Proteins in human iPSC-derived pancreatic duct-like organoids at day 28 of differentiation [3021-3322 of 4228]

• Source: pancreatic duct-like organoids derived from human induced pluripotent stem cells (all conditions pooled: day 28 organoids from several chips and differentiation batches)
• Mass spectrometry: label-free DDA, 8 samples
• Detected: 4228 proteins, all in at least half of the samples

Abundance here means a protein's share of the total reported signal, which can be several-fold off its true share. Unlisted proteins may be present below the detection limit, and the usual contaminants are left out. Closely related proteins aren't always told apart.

3021. PYCARD Apoptosis-associated speck-like protein containing a CARD | 17 ppm
3022. PRKAB1 5'-AMP-activated protein kinase subunit beta-1 | 17 ppm
3023. COPS7A COP9 signalosome complex subunit 7a | 17 ppm
3024. VPS16 Vacuolar protein sorting-associated protein 16 homolog | 17 ppm
3025. MCOLN3 Mucolipin-3 | 17 ppm
3026. UBL4A Ubiquitin-like protein 4A | 17 ppm
3027. RALGAPB Ral GTPase-activating protein subunit beta | 17 ppm
3028. ZC3H7B Zinc finger CCCH domain-containing protein 7B | 17 ppm
3029. CYP1A1 Cytochrome P450 1A1 | 17 ppm
3030. SDF2 Stromal cell-derived factor 2 | 17 ppm
3031. ENSA Alpha-endosulfine | 17 ppm
3032. KHDRBS3 KH domain-containing, RNA-binding, signal transduction-associated protein 3 | 17 ppm
3033. ARAP1 Arf-GAP with Rho-GAP domain, ANK repeat and PH domain-containing protein 1 | 17 ppm
3034. CTH Cystathionine gamma-lyase | 16 ppm
3035. MRPL45 Large ribosomal subunit protein mL45 | 16 ppm
3036. CSRP2 Cysteine and glycine-rich protein 2 | 16 ppm
3037. PAXBP1 PAX3- and PAX7-binding protein 1 | 16 ppm
3038. HSPA14 Heat shock 70 kDa protein 14 | 16 ppm
3039. CES2 Cocaine esterase | 16 ppm
3040. PDX1 Pancreas/duodenum homeobox protein 1 | 16 ppm
3041. PARP4 Protein mono-ADP-ribosyltransferase PARP4 | 16 ppm
3042. NTMT1 N-terminal Xaa-Pro-Lys N-methyltransferase 1 | 16 ppm
3043. RABL6 Rab-like protein 6 | 16 ppm
3044. WASHC2C WASH complex subunit 2C | 16 ppm
3045. GPC6 Glypican-6 | 16 ppm
3046. TPMT Thiopurine S-methyltransferase | 16 ppm
3047. SERINC1 Serine incorporator 1 | 16 ppm
3048. GIPC2 PDZ domain-containing protein GIPC2 | 16 ppm
3049. SDC1 Syndecan-1 | 16 ppm
3050. SMC2 Structural maintenance of chromosomes protein 2 | 16 ppm
3051. TXNL4A Thioredoxin-like protein 4A | 16 ppm
3052. ABCB7 Iron-sulfur clusters transporter ABCB7, mitochondrial | 16 ppm
3053. KDM4B Lysine-specific demethylase 4B | 16 ppm
3054. ITFG1 T-cell immunomodulatory protein | 16 ppm
3055. UBE2H Ubiquitin-conjugating enzyme E2 H | 16 ppm
3056. NDUFAF4 NADH dehydrogenase [ubiquinone] 1 alpha subcomplex assembly factor 4 | 16 ppm
3057. FAM107B Protein FAM107B | 16 ppm
3058. VPS36 Vacuolar protein-sorting-associated protein 36 | 16 ppm
3059. MRPL19 Large ribosomal subunit protein bL19m | 16 ppm
3060. BOLA2 BolA-like protein 2 | 16 ppm
3061. AAMP Angio-associated migratory cell protein | 16 ppm
3062. TMX2 Thioredoxin-related transmembrane protein 2 | 16 ppm
3063. ERC1 ELKS/Rab6-interacting/CAST family member 1 | 16 ppm
3064. CEACAM7 Cell adhesion molecule CEACAM7 | 16 ppm
3065. CHERP Calcium homeostasis endoplasmic reticulum protein | 16 ppm
3066. MTA1 Metastasis-associated protein MTA1 | 16 ppm
3067. TRAPPC5 Trafficking protein particle complex subunit 5 | 16 ppm
3068. TRIM16 Tripartite motif-containing protein 16 | 16 ppm
3069. CHLSN Protein cholesin | 16 ppm
3070. MRPL53 Large ribosomal subunit protein mL53 | 16 ppm
3071. HMG20A High mobility group protein 20A | 16 ppm
3072. PALS1 Protein PALS1 | 16 ppm
3073. YIPF6 Protein YIPF6 | 16 ppm
3074. DNAAF5 Dynein axonemal assembly factor 5 | 16 ppm
3075. TBC1D9B TBC1 domain family member 9B | 16 ppm
3076. HOOK3 Protein Hook homolog 3 | 16 ppm
3077. SRSF11 Serine/arginine-rich splicing factor 11 | 16 ppm
3078. IRF2BP2 Interferon regulatory factor 2-binding protein 2 | 16 ppm
3079. SSH3 Protein phosphatase Slingshot homolog 3 | 16 ppm
3080. ITGA5 Integrin alpha-5 | 16 ppm
3081. BROX BRO1 domain-containing protein BROX | 16 ppm
3082. SERPINB13 Serpin B13 | 16 ppm
3083. PGM2L1 Glucose 1,6-bisphosphate synthase | 16 ppm
3084. WDR70 WD repeat-containing protein 70 | 16 ppm
3085. DCK Deoxycytidine kinase | 15 ppm
3086. CFAP20 Cilia- and flagella-associated protein 20 | 15 ppm
3087. ROMO1 Reactive oxygen species modulator 1 | 15 ppm
3088. RWDD1 RWD domain-containing protein 1 | 15 ppm
3089. CRYBG2 Beta/gamma crystallin domain-containing protein 2 | 15 ppm
3090. SCRN2 Secernin-2 | 15 ppm
3091. HIGD2A HIG1 domain family member 2A, mitochondrial | 15 ppm
3092. BET1 BET1 homolog | 15 ppm
3093. TM9SF1 Transmembrane 9 superfamily member 1 | 15 ppm
3094. ASF1A Histone chaperone ASF1A | 15 ppm
3095. DFFA DNA fragmentation factor subunit alpha | 15 ppm
3096. WDR36 WD repeat-containing protein 36 | 15 ppm
3097. STK3 Serine/threonine-protein kinase 3 | 15 ppm
3098. CAPS Calcyphosin | 15 ppm
3099. SERPINA12 Serpin A12 | 15 ppm
3100. EXOSC10 Exosome complex component 10 | 15 ppm
3101. GSK3B Glycogen synthase kinase-3 beta | 15 ppm
3102. AGR3 Anterior gradient protein 3 | 15 ppm
3103. USP11 Ubiquitin carboxyl-terminal hydrolase 11 | 15 ppm
3104. TSTD1 Thiosulfate:glutathione sulfurtransferase | 15 ppm
3105. CORO2A Coronin-2A | 15 ppm
3106. CNBP CCHC-type zinc finger nucleic acid binding protein | 15 ppm
3107. B3GAT3 Galactosylgalactosylxylosylprotein 3-beta-glucuronosyltransferase 3 | 15 ppm
3108. OPLAH 5-oxoprolinase | 15 ppm
3109. NUCKS1 Nuclear ubiquitous casein and cyclin-dependent kinase substrate 1 | 15 ppm
3110. ARFIP2 Arfaptin-2 | 15 ppm
3111. NHP2 H/ACA ribonucleoprotein complex subunit 2 | 15 ppm
3112. CIAO2B Cytosolic iron-sulfur assembly component 2B | 15 ppm
3113. MECR Enoyl-[acyl-carrier-protein] reductase, mitochondrial | 15 ppm
3114. ATG4B Cysteine protease ATG4B | 15 ppm
3115. ZDHHC13 Palmitoyltransferase ZDHHC13 | 15 ppm
3116. COMMD10 COMM domain-containing protein 10 | 15 ppm
3117. NCEH1 Neutral cholesterol ester hydrolase 1 | 15 ppm
3118. CDK5 Cyclin-dependent kinase 5 | 15 ppm
3119. TRA2A Transformer-2 protein homolog alpha | 15 ppm
3120. ABRAXAS2 BRISC complex subunit Abraxas 2 | 15 ppm
3121. TGM2 Protein-glutamine gamma-glutamyltransferase 2 | 15 ppm
3122. INPP1 Inositol polyphosphate 1-phosphatase | 15 ppm
3123. METTL3 N(6)-adenosine-methyltransferase catalytic subunit METTL3 | 15 ppm
3124. NUP188 Nucleoporin NUP188 | 15 ppm
3125. GIT1 ARF GTPase-activating protein GIT1 | 15 ppm
3126. ARMH3 Armadillo-like helical domain-containing protein 3 | 15 ppm
3127. CLIP2 CAP-Gly domain-containing linker protein 2 | 15 ppm
3128. WBP11 WW domain-binding protein 11 | 15 ppm
3129. SNRPB2 U2 small nuclear ribonucleoprotein B'' | 15 ppm
3130. FN3K Fructosamine-3-kinase | 15 ppm
3131. AGTRAP Type-1 angiotensin II receptor-associated protein | 15 ppm
3132. MRPL17 Large ribosomal subunit protein bL17m | 15 ppm
3133. CRAT Carnitine O-acetyltransferase | 15 ppm
3134. WEE1 Wee1-like protein kinase | 15 ppm
3135. RBBP5 Retinoblastoma-binding protein 5 | 15 ppm
3136. GOLGA3 Golgin subfamily A member 3 | 15 ppm
3137. RAB13 Ras-related protein Rab-13 | 15 ppm
3138. SPPL2A Signal peptide peptidase-like 2A | 15 ppm
3139. EPS8L1 Epidermal growth factor receptor kinase substrate 8-like protein 1 | 14 ppm
3140. FKBP15 FK506-binding protein 15 | 14 ppm
3141. FAM169A Soluble lamin-associated protein of 75 kDa | 14 ppm
3142. TIGAR Fructose-2,6-bisphosphatase TIGAR | 14 ppm
3143. EEFSEC Selenocysteine-specific elongation factor | 14 ppm
3144. DOP1B Protein DOP1B | 14 ppm
3145. CFDP1 Craniofacial development protein 1 | 14 ppm
3146. REEP3 Receptor expression-enhancing protein 3 | 14 ppm
3147. PNPLA6 Patatin-like phospholipase domain-containing protein 6 | 14 ppm
3148. DNAJB6 DnaJ homolog subfamily B member 6 | 14 ppm
3149. DDX21 Nucleolar RNA helicase 2 | 14 ppm
3150. CAB39L Calcium-binding protein 39-like | 14 ppm
3151. GSTT1 Glutathione S-transferase theta-1 | 14 ppm
3152. FTSJ3 pre-rRNA 2'-O-ribose RNA methyltransferase FTSJ3 | 14 ppm
3153. UBE2D1 Ubiquitin-conjugating enzyme E2 D1 | 14 ppm
3154. DUSP23 Dual specificity protein phosphatase 23 | 14 ppm
3155. BCKDK Branched-chain alpha-ketoacid dehydrogenase kinase | 14 ppm
3156. MRPL38 Large ribosomal subunit protein mL38 | 14 ppm
3157. ATP6AP2 Renin receptor | 14 ppm
3158. SLC12A9 Solute carrier family 12 member 9 | 14 ppm
3159. PIGU GPI-anchor transamidase component PIGU | 14 ppm
3160. OXA1L Mitochondrial inner membrane protein OXA1L | 14 ppm
3161. MAP2K1 Dual specificity mitogen-activated protein kinase kinase 1 | 14 ppm
3162. BLOC1S1 Biogenesis of lysosome-related organelles complex 1 subunit 1 | 14 ppm
3163. RAB8B Ras-related protein Rab-8B | 14 ppm
3164. CDS1 Phosphatidate cytidylyltransferase 1 | 14 ppm
3165. PLEKHG3 Pleckstrin homology domain-containing family G member 3 | 14 ppm
3166. ATG7 Ubiquitin-like modifier-activating enzyme ATG7 | 14 ppm
3167. BLOC1S4 Biogenesis of lysosome-related organelles complex 1 subunit 4 | 14 ppm
3168. RETSAT All-trans-retinol 13,14-reductase | 14 ppm
3169. TNFAIP8 Tumor necrosis factor alpha-induced protein 8 | 14 ppm
3170. COG8 Conserved oligomeric Golgi complex subunit 8 | 14 ppm
3171. RNF40 E3 ubiquitin-protein ligase BRE1B | 14 ppm
3172. MBD2 Methyl-CpG-binding domain protein 2 | 14 ppm
3173. MTR Methionine synthase | 14 ppm
3174. NUDT16 U8 snoRNA-decapping enzyme | 14 ppm
3175. TRIM33 E3 ubiquitin-protein ligase TRIM33 | 14 ppm
3176. CREB1 Cyclic AMP-responsive element-binding protein 1 | 14 ppm
3177. CCDC25 Coiled-coil domain-containing protein 25 | 14 ppm
3178. RBM22 Pre-mRNA-splicing factor RBM22 | 14 ppm
3179. CLDN3 Claudin-3 | 14 ppm
3180. FDXR NADPH:adrenodoxin oxidoreductase, mitochondrial | 14 ppm
3181. PNPO Pyridoxine-5'-phosphate oxidase | 14 ppm
3182. PPOX Protoporphyrinogen oxidase | 13 ppm
3183. NFYC Nuclear transcription factor Y subunit gamma | 13 ppm
3184. RBM26 RNA-binding protein 26 | 13 ppm
3185. ZC3HAV1 Zinc finger CCCH-type antiviral protein 1 | 13 ppm
3186. DHODH Dihydroorotate dehydrogenase (quinone), mitochondrial | 13 ppm
3187. PFKFB2 6-phosphofructo-2-kinase/fructose-2,6-bisphosphatase 2 | 13 ppm
3188. NBEA Neurobeachin | 13 ppm
3189. SMIM20 Small integral membrane protein 20 | 13 ppm
3190. FAM20B Glycosaminoglycan xylosylkinase | 13 ppm
3191. OSBPL9 Oxysterol-binding protein-related protein 9 | 13 ppm
3192. CRNKL1 Crooked neck-like protein 1 | 13 ppm
3193. FAM118B Protein FAM118B | 13 ppm
3194. STAT6 Signal transducer and activator of transcription 6 | 13 ppm
3195. NFYB Nuclear transcription factor Y subunit beta | 13 ppm
3196. TMEM63A Mechanosensitive cation channel TMEM63A | 13 ppm
3197. FKBP5 Peptidyl-prolyl cis-trans isomerase FKBP5 | 13 ppm
3198. PIP4P1 Type 1 phosphatidylinositol 4,5-bisphosphate 4-phosphatase | 13 ppm
3199. IMPA2 Inositol monophosphatase 2 | 13 ppm
3200. HSD17B7 3-keto-steroid reductase/17-beta-hydroxysteroid dehydrogenase 7 | 13 ppm
3201. LSM1 U6 snRNA-associated Sm-like protein LSm1 | 13 ppm
3202. GGA1 ADP-ribosylation factor-binding protein GGA1 | 13 ppm
3203. EPHB4 Ephrin type-B receptor 4 | 13 ppm
3204. MRPL3 Large ribosomal subunit protein uL3m | 13 ppm
3205. GOLM2 Protein GOLM2 | 13 ppm
3206. CHMP6 Charged multivesicular body protein 6 | 13 ppm
3207. CSTF2T Cleavage stimulation factor subunit 2 tau variant | 13 ppm
3208. NUP35 Nucleoporin NUP35 | 13 ppm
3209. SULT1A1 Sulfotransferase 1A1 | 13 ppm
3210. ACSL4 Long-chain-fatty-acid--CoA ligase 4 | 13 ppm
3211. CCDC51 Mitochondrial potassium channel | 13 ppm
3212. MAN1A1 Mannosyl-oligosaccharide 1,2-alpha-mannosidase IA | 13 ppm
3213. AMT Aminomethyltransferase, mitochondrial | 13 ppm
3214. PTGR2 Prostaglandin reductase 2 | 13 ppm
3215. THOC7 THO complex subunit 7 | 13 ppm
3216. CADPS Calcium-dependent secretion activator 1 | 13 ppm
3217. ARL2 ADP-ribosylation factor-like protein 2 | 13 ppm
3218. YTHDF2 YTH domain-containing family protein 2 | 13 ppm
3219. TEAD1 Transcriptional enhancer factor TEF-1 | 13 ppm
3220. CDH6 Cadherin-6 | 13 ppm
3221. RAB6B Ras-related protein Rab-6B | 13 ppm
3222. PLSCR1 Phospholipid scramblase 1 | 13 ppm
3223. IPO8 Importin-8 | 13 ppm
3224. JPT1 Jupiter microtubule associated homolog 1 | 13 ppm
3225. GABARAPL2 Gamma-aminobutyric acid receptor-associated protein-like 2 | 13 ppm
3226. FAM91A1 Protein FAM91A1 | 13 ppm
3227. WASL Actin nucleation-promoting factor WASL | 13 ppm
3228. TBC1D23 TBC1 domain family member 23 | 13 ppm
3229. AAAS Aladin | 13 ppm
3230. SEC62 Translocation protein SEC62 | 13 ppm
3231. BCCIP BRCA2 and CDKN1A-interacting protein | 13 ppm
3232. COG1 Conserved oligomeric Golgi complex subunit 1 | 13 ppm
3233. TAB1 TGF-beta-activated kinase 1 and MAP3K7-binding protein 1 | 13 ppm
3234. GSPT2 Eukaryotic peptide chain release factor GTP-binding subunit ERF3B | 13 ppm
3235. DPCD Protein DPCD | 13 ppm
3236. FADS2 Acyl-CoA 6-desaturase | 13 ppm
3237. CYP27A1 Sterol 26-hydroxylase, mitochondrial | 13 ppm
3238. HLA-A HLA class I histocompatibility antigen, A alpha chain | 13 ppm
3239. TLN2 Talin-2 | 13 ppm
3240. HTT Huntingtin | 13 ppm
3241. BABAM1 BRISC and BRCA1-A complex member 1 | 13 ppm
3242. EXTL3 Exostosin-like 3 | 13 ppm
3243. PPIE Peptidyl-prolyl cis-trans isomerase E | 13 ppm
3244. SYNGR1 Synaptogyrin-1 | 12 ppm
3245. VPS4A Vacuolar protein sorting-associated protein 4A | 12 ppm
3246. CLASP1 CLIP-associating protein 1 | 12 ppm
3247. IFT25 Intraflagellar transport protein 25 homolog | 12 ppm
3248. ANKS1A Ankyrin repeat and SAM domain-containing protein 1A | 12 ppm
3249. FAM177A1 Protein FAM177A1 | 12 ppm
3250. ISG15 Ubiquitin-like protein ISG15 | 12 ppm
3251. UBE2R2 Ubiquitin-conjugating enzyme E2 R2 | 12 ppm
3252. DENND10 DENN domain-containing protein 10 | 12 ppm
3253. SPINT2 Kunitz-type protease inhibitor 2 | 12 ppm
3254. LRATD2 Protein LRATD2 | 12 ppm
3255. MPC1 Mitochondrial pyruvate carrier 1 | 12 ppm
3256. MPRIP Myosin phosphatase Rho-interacting protein | 12 ppm
3257. EXOC6B Exocyst complex component 6B | 12 ppm
3258. HDGFL3 Hepatoma-derived growth factor-related protein 3 | 12 ppm
3259. PTPN12 Tyrosine-protein phosphatase non-receptor type 12 | 12 ppm
3260. ARIH1 E3 ubiquitin-protein ligase ARIH1 | 12 ppm
3261. ZNF512 Zinc finger protein 512 | 12 ppm
3262. CLNS1A Methylosome subunit pICln | 12 ppm
3263. MLYCD Malonyl-CoA decarboxylase, mitochondrial | 12 ppm
3264. SIRT5 NAD-dependent protein deacylase sirtuin-5, mitochondrial | 12 ppm
3265. SLC7A8 Large neutral amino acids transporter small subunit 2 | 12 ppm
3266. GAN Gigaxonin | 12 ppm
3267. HECTD1 E3 ubiquitin-protein ligase HECTD1 | 12 ppm
3268. NACC1 Nucleus accumbens-associated protein 1 | 12 ppm
3269. CCDC124 Coiled-coil domain-containing protein 124 | 12 ppm
3270. TFIP11 Tuftelin-interacting protein 11 | 12 ppm
3271. EPM2AIP1 EPM2A-interacting protein 1 | 12 ppm
3272. RAB24 Ras-related protein Rab-24 | 12 ppm
3273. SAMHD1 Deoxynucleoside triphosphate triphosphohydrolase SAMHD1 | 12 ppm
3274. ACSF3 Malonate--CoA ligase ACSF3, mitochondrial | 12 ppm
3275. COL4A2 Collagen alpha-2(IV) chain | 12 ppm
3276. FKBP11 Peptidyl-prolyl cis-trans isomerase FKBP11 | 12 ppm
3277. NOL9 Polynucleotide 5'-hydroxyl-kinase NOL9 | 12 ppm
3278. HSBP1 Heat shock factor-binding protein 1 | 12 ppm
3279. EMC6 ER membrane protein complex subunit 6 | 12 ppm
3280. SEC24A Protein transport protein Sec24A | 12 ppm
3281. MTOR Serine/threonine-protein kinase mTOR | 12 ppm
3282. ACYP1 Acylphosphatase-1 | 12 ppm
3283. SUGP2 SURP and G-patch domain-containing protein 2 | 12 ppm
3284. SMARCA1 SWI/SNF-related matrix-associated actin-dependent regulator of chromatin subfamily A member 1 | 12 ppm
3285. DHCR24 Delta(24)-sterol reductase | 12 ppm
3286. EPHB2 Ephrin type-B receptor 2 | 12 ppm
3287. ATPAF2 ATP synthase mitochondrial F1 complex assembly factor 2 | 12 ppm
3288. FBXO22 F-box only protein 22 | 12 ppm
3289. CNOT2 CCR4-NOT transcription complex subunit 2 | 12 ppm
3290. SNTB1 Beta-1-syntrophin | 12 ppm
3291. SNAPIN SNARE-associated protein Snapin | 12 ppm
3292. HEXIM1 Protein HEXIM1 | 12 ppm
3293. TMEM192 Transmembrane protein 192 | 12 ppm
3294. GPC4 Glypican-4 | 12 ppm
3295. YTHDC1 YTH domain-containing protein 1 | 12 ppm
3296. PPP2CA Serine/threonine-protein phosphatase 2A catalytic subunit alpha isoform | 11 ppm
3297. VPS37B Vacuolar protein sorting-associated protein 37B | 11 ppm
3298. LIG1 DNA ligase 1 | 11 ppm
3299. MDK Midkine | 11 ppm
3300. CHMP7 Charged multivesicular body protein 7 | 11 ppm
3301. FRMPD3 FERM and PDZ domain-containing protein 3 | 11 ppm
3302. SNX27 Sorting nexin-27 | 11 ppm
3303. DAPK1 Death-associated protein kinase 1 | 11 ppm
3304. TMCO1 Calcium load-activated calcium channel | 11 ppm
3305. ASCC3 Activating signal cointegrator 1 complex subunit 3 | 11 ppm
3306. BAG5 BAG family molecular chaperone regulator 5 | 11 ppm
3307. NUDCD2 NudC domain-containing protein 2 | 11 ppm
3308. RHBDD2 Rhomboid domain-containing protein 2 | 11 ppm
3309. NECTIN1 Nectin-1 | 11 ppm
3310. ATAD3B ATPase family AAA domain-containing protein 3B | 11 ppm
3311. C17orf75 Protein Njmu-R1 | 11 ppm
3312. VTI1A Vesicle transport through interaction with t-SNAREs homolog 1A | 11 ppm
3313. KGD4 Alpha-ketoglutarate dehydrogenase component 4 | 11 ppm
3314. ENOSF1 Mitochondrial enolase superfamily member 1 | 11 ppm
3315. YES1 Tyrosine-protein kinase Yes | 11 ppm
3316. EDEM3 ER degradation-enhancing alpha-mannosidase-like protein 3 | 11 ppm
3317. IGSF1 Immunoglobulin superfamily member 1 | 11 ppm
3318. GOLPH3L Golgi phosphoprotein 3-like | 11 ppm
3319. MTA3 Metastasis-associated protein MTA3 | 11 ppm
3320. DPH5 Diphthine methyl ester synthase | 11 ppm
3321. NMES1 Normal mucosa of esophagus-specific gene 1 protein | 11 ppm
3322. SLC27A4 Long-chain fatty acid transport protein 4 | 11 ppm